**clu1 (Clustered mitochondria protein homolog), Neurospora crassa**

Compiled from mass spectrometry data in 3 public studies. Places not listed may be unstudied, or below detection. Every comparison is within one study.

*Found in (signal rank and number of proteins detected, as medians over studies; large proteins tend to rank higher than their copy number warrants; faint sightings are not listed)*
- mycelium [no. 100 of 3600 (1 study)]
- conidia [no. 130 of 3600 (1 study)]
- cultured cells [no. 130 of 3200 (2 studies, 89 to 180)]